Mus musculus Protein-serine O-palmitoleoyltransferase porcupine (Porcn)

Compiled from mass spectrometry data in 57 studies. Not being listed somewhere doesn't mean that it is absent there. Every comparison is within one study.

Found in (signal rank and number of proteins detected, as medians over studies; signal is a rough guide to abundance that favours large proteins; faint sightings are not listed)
cortex  #1800 of 6700 (1 study)
cerebellum  #2300 of 6600 (5 studies, 1500 to 3700)
primary neurons  #3000 of 9200 (1 study)
hypothalamus  #3200 of 7100 (3 studies, 2900 to 4400)
hippocampal neurons  #3500 of 7300 (2 studies, 3100 to 3900)
hippocampus  #3300 of 6600 (10 studies, middle half 2600 to 3700)
forebrain excitatory neurons  #3000 of 4700 (1 study)
lung  #4300 of 9400 (2 studies, 4000 to 4700)
brain  #3600 of 6400 (12 studies, middle half 3300 to 3900)
retina  #3500 of 5900 (4 studies, 2700 to 4000)
subcutaneous adipose tissue  #4200 of 8700 (1 study)
cerebral cortex  #4000 of 7000 (5 studies, 3000 to 5400)
visceral adipose tissue  #4700 of 8700 (1 study)
dorsal root ganglion  #4400 of 7900 (3 studies, 3000 to 5000)
cortical neurons  #4200 of 6900 (1 study)
striatum  #4700 of 7800 (1 study)
brain endothelial cells  #4600 of 7200 (1 study)
brown adipose tissue  #5100 of 7900 (1 study)
thalamus  #5500 of 8800 (1 study)

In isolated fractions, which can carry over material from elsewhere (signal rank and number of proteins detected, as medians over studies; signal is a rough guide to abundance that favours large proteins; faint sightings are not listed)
lung, extracellular vesicles  #500 of 2600 (1 study)
brain, extracellular vesicles  #830 of 3700 (1 study)
brain microvessels, microvascular fragments  #2700 of 9100 (1 study)

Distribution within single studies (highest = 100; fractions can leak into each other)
fractions of 4T1 cells: 2800 g pellet 100, blebbisomes 78, motile vesicles 72, large extracellular vesicles 31

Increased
brain of C57BL/6J mice; 4 weeks vs 1 week of age: 1.5-fold (n=9)
back skin of adult mice; imiquimod with vehicle gel vs vehicle gel only: 2.6-fold (n=6)

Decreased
C2C12 mouse myotubes; T-cadherin siRNA vs control siRNA: 1.5-fold (n=4)
subcutaneous white adipose tissue of male C57BL/6J mice; cold (5 °C) vs thermoneutral (30 °C), 3 weeks: 1.7-fold (n=5)

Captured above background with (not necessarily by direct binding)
biotin-phenol proximity-labeled streptavidin pull-downs from AAV-infected primary mouse cortical neurons; APEX2-CDK3 proximity labeling vs control AAV: quantified only in APEX2-CDK3 (n=3)

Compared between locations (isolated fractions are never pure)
extracellular vesicles from mouse 4T1 breast cancer cells; MoVes vs large EVs: 2-fold higher (n=3)
Mus musculus; cerebellum vs frontal cortex: 1.6-fold higher (n=8)